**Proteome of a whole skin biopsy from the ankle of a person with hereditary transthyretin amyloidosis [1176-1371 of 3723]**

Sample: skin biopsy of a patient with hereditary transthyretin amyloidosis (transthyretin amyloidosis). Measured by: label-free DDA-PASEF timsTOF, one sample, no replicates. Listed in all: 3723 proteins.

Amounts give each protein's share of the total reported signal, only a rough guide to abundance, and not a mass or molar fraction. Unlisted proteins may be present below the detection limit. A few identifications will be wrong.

- PICALM, Phosphatidylinositol-binding clathrin assembly protein [Q13492]; 69 ppm
- DBN1, Drebrin [Q16643]; 69 ppm
- HSD17B12, Very-long-chain 3-oxoacyl-CoA reductase [Q53GQ0]; 69 ppm
- S100A6, Protein S100-A6 [P06703]; 69 ppm
- GGT5, Glutathione hydrolase 5 proenzyme [P36269]; 69 ppm
- PSMD7, 26S proteasome non-ATPase regulatory subunit 7 [P51665]; 69 ppm
- BCAM, Basal cell adhesion molecule [P50895]; 69 ppm
- NAPRT, Nicotinate phosphoribosyltransferase [Q6XQN6]; 69 ppm
- PARVA, Alpha-parvin [Q9NVD7]; 68 ppm
- CYB5A, Cytochrome b5 [P00167]; 68 ppm
- ANXA3, Annexin A3 [P12429]; 68 ppm
- C1QB, Complement C1q subcomponent subunit B [P02746]; 68 ppm
- DYNLRB1, Dynein light chain roadblock-type 1 [Q9NP97]; 68 ppm
- SH3GL1, Endophilin-A2 [Q99961]; 68 ppm
- GPD2, Glycerol-3-phosphate dehydrogenase, mitochondrial [P43304]; 68 ppm
- SLC25A24, Mitochondrial adenyl nucleotide antiporter SLC25A24 [Q6NUK1]; 68 ppm
- PSMF1, Proteasome inhibitor PI31 subunit [Q92530]; 68 ppm
- HLA-C, HLA class I histocompatibility antigen, C alpha chain [P10321]; 68 ppm
- RALA, Ras-related protein Ral-A [P11233]; 68 ppm
- LY6D, Lymphocyte antigen 6D [Q14210]; 68 ppm
- RPL37A, Large ribosomal subunit protein eL43 [P61513]; 67 ppm
- COPS4, COP9 signalosome complex subunit 4 [Q9BT78]; 67 ppm
- RPS26, Small ribosomal subunit protein eS26 [P62854]; 67 ppm
- TSNAX, Translin-associated protein X [Q99598]; 67 ppm
- CCAR2, Cell cycle and apoptosis regulator protein 2 [Q8N163]; 67 ppm
- PTGFRN, Prostaglandin F2 receptor negative regulator [Q9P2B2]; 67 ppm
- SRSF1, Serine/arginine-rich splicing factor 1 [Q07955]; 67 ppm
- LYPLA1, Acyl-protein thioesterase 1 [O75608]; 67 ppm
- KRT6A, Keratin, type II cytoskeletal 6A [P02538]; 67 ppm
- CAPNS2, Calpain small subunit 2 [Q96L46]; 67 ppm
- STXBP3, Syntaxin-binding protein 3 [O00186]; 67 ppm
- UQCRB, Cytochrome b-c1 complex subunit 7 [P14927]; 67 ppm
- LRRC59, Leucine-rich repeat-containing protein 59 [Q96AG4]; 66 ppm
- ITPA, Inosine triphosphate pyrophosphatase [Q9BY32]; 66 ppm
- PPP1CA, Serine/threonine-protein phosphatase PP1-alpha catalytic subunit [P62136]; 66 ppm
- AGA, N(4)-(beta-N-acetylglucosaminyl)-L-asparaginase [P20933]; 66 ppm
- AOX1, Aldehyde oxidase [Q06278]; 66 ppm
- HLA-DRB1, HLA class II histocompatibility antigen, DRB1 beta chain [P01911]; 66 ppm
- RPL21, Large ribosomal subunit protein eL21 [P46778]; 66 ppm
- RCC2, Protein RCC2 [Q9P258]; 66 ppm
- DDAH1, N(G),N(G)-dimethylarginine dimethylaminohydrolase 1 [O94760]; 66 ppm
- UCHL5, Ubiquitin carboxyl-terminal hydrolase isozyme L5 [Q9Y5K5]; 66 ppm
- HSPA4L, Heat shock 70 kDa protein 4L [O95757]; 66 ppm
- ACAA1, 3-ketoacyl-CoA thiolase, peroxisomal [P09110]; 66 ppm
- RCN1, Reticulocalbin-1 [Q15293]; 66 ppm
- TXNL1, Thioredoxin-like protein 1 [O43396]; 65 ppm
- TXNDC12, Thioredoxin domain-containing protein 12 [O95881]; 65 ppm
- ACAD9, Complex I assembly factor ACAD9, mitochondrial [Q9H845]; 65 ppm
- ABHD14B, Putative protein-lysine deacylase ABHD14B [Q96IU4]; 65 ppm
- SAE1, SUMO-activating enzyme subunit 1 [Q9UBE0]; 65 ppm
- ITGA1, Integrin alpha-1 [P56199]; 65 ppm
- EIF3H, Eukaryotic translation initiation factor 3 subunit H [O15372]; 65 ppm
- IFI30, Gamma-interferon-inducible lysosomal thiol reductase [P13284]; 65 ppm
- LMAN1, Protein ERGIC-53 [P49257]; 65 ppm
- MAOB, Amine oxidase [flavin-containing] B [P27338]; 65 ppm
- GTF2I, General transcription factor II-I [P78347]; 65 ppm
- RBMX, RNA-binding motif protein, X chromosome [P38159]; 65 ppm
- LAMTOR5, Ragulator complex protein LAMTOR5 [O43504]; 65 ppm
- IGLV3-21, Immunoglobulin lambda variable 3-21 [P80748]; 64 ppm
- SPAG9, C-Jun-amino-terminal kinase-interacting protein 4 [O60271]; 64 ppm
- TAP1, Antigen peptide transporter 1 [Q03518]; 64 ppm
- DKC1, H/ACA ribonucleoprotein complex subunit DKC1 [O60832]; 64 ppm
- PDLIM2, PDZ and LIM domain protein 2 [Q96JY6]; 64 ppm
- ALDH4A1, Delta-1-pyrroline-5-carboxylate dehydrogenase, mitochondrial [P30038]; 64 ppm
- ACIN1, Apoptotic chromatin condensation inducer in the nucleus [S4R3H4]; 64 ppm
- PCNA, Proliferating cell nuclear antigen [P12004]; 64 ppm
- MYL9, Myosin regulatory light polypeptide 9 [P24844]; 64 ppm
- SRP9, Signal recognition particle 9 kDa protein [P49458]; 64 ppm
- RALGAPA1, Ral GTPase-activating protein subunit alpha-1 [Q6GYQ0]; 64 ppm
- ARPC5L, Actin-related protein 2/3 complex subunit 5-like protein [Q9BPX5]; 64 ppm
- DERA, Deoxyribose-phosphate aldolase [Q9Y315]; 64 ppm
- ISOC2, Isochorismatase domain-containing protein 2 [Q96AB3]; 64 ppm
- RAB18, Ras-related protein Rab-18 [Q9NP72]; 64 ppm
- STRAP, Serine-threonine kinase receptor-associated protein [Q9Y3F4]; 64 ppm
- SCFD1, Sec1 family domain-containing protein 1 [Q8WVM8]; 64 ppm
- TXNDC17, Thioredoxin domain-containing protein 17 [Q9BRA2]; 63 ppm
- ANGPTL2, Angiopoietin-related protein 2 [Q9UKU9]; 63 ppm
- HEBP2, Heme-binding protein 2 [Q9Y5Z4]; 63 ppm
- CHMP4B, Charged multivesicular body protein 4b [Q9H444]; 63 ppm
- SLC25A12, Electrogenic aspartate/glutamate antiporter SLC25A12, mitochondrial [O75746]; 63 ppm
- HRNR, Hornerin [Q86YZ3]; 63 ppm
- NOP56, Nucleolar protein 56 [O00567]; 63 ppm
- PODN, Podocan [Q7Z5L7]; 63 ppm
- KARS1, Lysine--tRNA ligase [Q15046]; 63 ppm
- TMX4, Thioredoxin-related transmembrane protein 4 [Q9H1E5]; 63 ppm
- FBL, rRNA 2'-O-methyltransferase fibrillarin [P22087]; 63 ppm
- IDH3A, Isocitrate dehydrogenase [NAD] subunit alpha, mitochondrial [P50213]; 63 ppm
- HNRNPUL1, Heterogeneous nuclear ribonucleoprotein U-like protein 1 [Q9BUJ2]; 63 ppm
- FABP7, Fatty acid-binding protein, brain [O15540]; 62 ppm
- TWF1, Twinfilin-1 [Q12792]; 62 ppm
- HNRNPDL, Heterogeneous nuclear ribonucleoprotein D-like [O14979]; 62 ppm
- GNAS, Guanine nucleotide-binding protein G(s) subunit alpha isoforms short [P63092]; 62 ppm
- APOC3, Apolipoprotein C-III [P02656]; 62 ppm
- SDCBP, Syntenin-1 [O00560]; 62 ppm
- LONP1, Lon protease homolog, mitochondrial [K7EJE8]; 62 ppm
- KRAS, GTPase KRas [P01116]; 62 ppm
- SUB1, Activated RNA polymerase II transcriptional coactivator p15 [P53999]; 62 ppm
- ETF1, Eukaryotic peptide chain release factor subunit 1 [P62495]; 62 ppm
- CDC37, Hsp90 co-chaperone Cdc37 [Q16543]; 62 ppm
- SPINK5, Serine protease inhibitor Kazal-type 5 [Q9NQ38]; 62 ppm
- FKBP3, Peptidyl-prolyl cis-trans isomerase FKBP3 [Q00688]; 62 ppm
- PSMB8, Proteasome subunit beta type-8 [P28062]; 61 ppm
- AP1B1, AP-1 complex subunit beta-1 [Q10567]; 61 ppm
- ABLIM1, Actin-binding LIM protein 1 [O14639]; 61 ppm
- SLC25A11, Mitochondrial 2-oxoglutarate/malate carrier protein [Q02978]; 61 ppm
- ARF6, ADP-ribosylation factor 6 [P62330]; 61 ppm
- GMPS, GMP synthase [glutamine-hydrolyzing] [P49915]; 61 ppm
- DYNC1LI2, Cytoplasmic dynein 1 light intermediate chain 2 [O43237]; 61 ppm
- CSNK2A1, Casein kinase II subunit alpha [P68400]; 61 ppm
- PGM5, Phosphoglucomutase-like protein 5 [Q15124]; 61 ppm
- C8G, Complement component C8 gamma chain [P07360]; 61 ppm
- NANS, N-acetylneuraminate-9-phosphate synthase [Q9NR45]; 61 ppm
- CAMK2D, Calcium/calmodulin-dependent protein kinase type II subunit delta [Q13557]; 61 ppm
- SEC22B, Vesicle-trafficking protein SEC22b [O75396]; 61 ppm
- PPP2R2A, Serine/threonine-protein phosphatase 2A 55 kDa regulatory subunit B alpha isoform [P63151]; 61 ppm
- DCTN4, Dynactin subunit 4 [Q9UJW0]; 61 ppm
- GSPT1, Eukaryotic peptide chain release factor GTP-binding subunit ERF3A [P15170]; 61 ppm
- GALK1, Galactokinase [P51570]; 60 ppm
- CLIC3, Chloride intracellular channel protein 3 [O95833]; 60 ppm
- XPNPEP1, Xaa-Pro aminopeptidase 1 [Q9NQW7]; 60 ppm
- CLIP1, CAP-Gly domain-containing linker protein 1 [P30622]; 60 ppm
- S100A13, Protein S100-A13 [Q99584]; 60 ppm
- PLA2G2A, Phospholipase A2, membrane associated [P14555]; 59 ppm
- CORO1B, Coronin-1B [Q9BR76]; 59 ppm
- PRKRA, Interferon-inducible double-stranded RNA-dependent protein kinase activator A [O75569]; 59 ppm
- HINT2, Adenosine 5'-monophosphoramidase HINT2 [Q9BX68]; 59 ppm
- RTRAF, RNA transcription, translation and transport factor protein [Q9Y224]; 59 ppm
- PRPS1, Ribose-phosphate pyrophosphokinase 1 [P60891]; 59 ppm
- RPS14, Small ribosomal subunit protein uS11 [P62263]; 59 ppm
- TSG101, Tumor susceptibility gene 101 protein [Q99816]; 59 ppm
- RPS27L, Ribosomal protein eS27-like [Q71UM5]; 59 ppm
- SF3B2, Splicing factor 3B subunit 2 [Q13435]; 59 ppm
- EPS8L2, Epidermal growth factor receptor kinase substrate 8-like protein 2 [Q9H6S3]; 59 ppm
- ACOT2, Acyl-coenzyme A thioesterase 2, mitochondrial [P49753]; 59 ppm
- AP3D1, AP-3 complex subunit delta-1 [O14617]; 58 ppm
- GAN, Gigaxonin [Q9H2C0]; 58 ppm
- SEPTIN8, Septin-8 [Q92599]; 58 ppm
- ARCN1, Coatomer subunit delta [P48444]; 58 ppm
- RUVBL2, RuvB-like 2 [Q9Y230]; 58 ppm
- ANK2, Ankyrin-2 [I6L894]; 58 ppm
- LNPEP, Leucyl-cystinyl aminopeptidase [Q9UIQ6]; 58 ppm
- OSTF1, Osteoclast-stimulating factor 1 [Q92882]; 58 ppm
- RTN3, Reticulon-3 [O95197]; 58 ppm
- AK1, Adenylate kinase isoenzyme 1 [P00568]; 58 ppm
- PTPN23, Tyrosine-protein phosphatase non-receptor type 23 [Q9H3S7]; 58 ppm
- RPS24, Small ribosomal subunit protein eS24 [P62847]; 58 ppm
- PPP3R1, Calcineurin subunit B type 1 [P63098]; 57 ppm
- PIN1, Peptidyl-prolyl cis-trans isomerase NIMA-interacting 1 [Q13526]; 57 ppm
- RBBP4, Histone-binding protein RBBP4 [Q09028]; 57 ppm
- LBP, Lipopolysaccharide-binding protein [P18428]; 57 ppm
- UNC45A, Protein unc-45 homolog A [Q9H3U1]; 57 ppm
- THBS2, Thrombospondin-2 [P35442]; 57 ppm
- CDA, Cytidine deaminase [P32320]; 57 ppm
- POTEJ, POTE ankyrin domain family member J [P0CG39]; 57 ppm
- SRSF7, Serine/arginine-rich splicing factor 7 [Q16629]; 57 ppm
- SUSD2, Sushi domain-containing protein 2 [Q9UGT4]; 57 ppm
- ZYX, Zyxin [Q15942]; 57 ppm
- ALYREF, THO complex subunit 4 [Q86V81]; 57 ppm
- PTMA, Prothymosin alpha [P06454]; 57 ppm
- LIMS1, LIM and senescent cell antigen-like-containing domain protein 1 [P48059]; 56 ppm
- KANK2, KN motif and ankyrin repeat domain-containing protein 2 [Q63ZY3]; 56 ppm
- ADIPOQ, Adiponectin [Q15848]; 56 ppm
- S100A7, Protein S100-A7 [P31151]; 56 ppm
- TMX1, Thioredoxin-related transmembrane protein 1 [Q9H3N1]; 56 ppm
- KHDRBS1, KH domain-containing, RNA-binding, signal transduction-associated protein 1 [Q07666]; 56 ppm
- NT5C, 5'(3')-deoxyribonucleotidase, cytosolic type [Q8TCD5]; 56 ppm
- FAM98B, Protein FAM98B [Q52LJ0]; 56 ppm
- SNRPD3, Small nuclear ribonucleoprotein Sm D3 [P62318]; 56 ppm
- DYNC1LI1, Cytoplasmic dynein 1 light intermediate chain 1 [Q9Y6G9]; 56 ppm
- PDLIM7, PDZ and LIM domain protein 7 [Q9NR12]; 56 ppm
- NIPSNAP3A, Protein NipSnap homolog 3A [Q9UFN0]; 56 ppm
- SLIT3, Slit homolog 3 protein [O75094]; 56 ppm
- FDPS, Farnesyl pyrophosphate synthase [P14324]; 56 ppm
- UBE2I, SUMO-conjugating enzyme UBC9 [P63279]; 56 ppm
- SH3BGRL3, SH3 domain-binding glutamic acid-rich-like protein 3 [Q9H299]; 56 ppm
- TES, Testin [Q9UGI8]; 56 ppm
- TFG, Protein TFG [Q92734]; 56 ppm
- EIF4A2, Eukaryotic initiation factor 4A-II [Q14240]; 56 ppm
- NIBAN1, Protein Niban 1 [Q9BZQ8]; 55 ppm
- ACOX1, Peroxisomal acyl-coenzyme A oxidase 1 [Q15067]; 55 ppm
- RPL36, Large ribosomal subunit protein eL36 [Q9Y3U8]; 55 ppm
- GSTK1, Glutathione S-transferase kappa 1 [Q9Y2Q3]; 55 ppm
- ERP44, Endoplasmic reticulum resident protein 44 [Q9BS26]; 55 ppm
- NCOR1, Nuclear receptor corepressor 1 [O75376]; 55 ppm
- BAG3, BAG family molecular chaperone regulator 3 [O95817]; 55 ppm
- ANP32E, Acidic leucine-rich nuclear phosphoprotein 32 family member E [Q9BTT0]; 55 ppm
- EFEMP2, EGF-containing fibulin-like extracellular matrix protein 2 [O95967]; 55 ppm
- SDR16C5, Epidermal retinol dehydrogenase 2 [Q8N3Y7]; 55 ppm
- CBX3, Chromobox protein homolog 3 [Q13185]; 55 ppm
- VTA1, Vacuolar protein sorting-associated protein VTA1 homolog [Q9NP79]; 55 ppm
- CFI, Complement factor I [P05156]; 54 ppm
- COX6B1, Cytochrome c oxidase subunit 6B1 [P14854]; 54 ppm
- PLA2G4F, Cytosolic phospholipase A2 zeta [Q68DD2]; 54 ppm
- RCN3, Reticulocalbin-3 [Q96D15]; 54 ppm
- USP15, Ubiquitin carboxyl-terminal hydrolase 15 [Q9Y4E8]; 54 ppm
- USO1, General vesicular transport factor p115 [O60763]; 54 ppm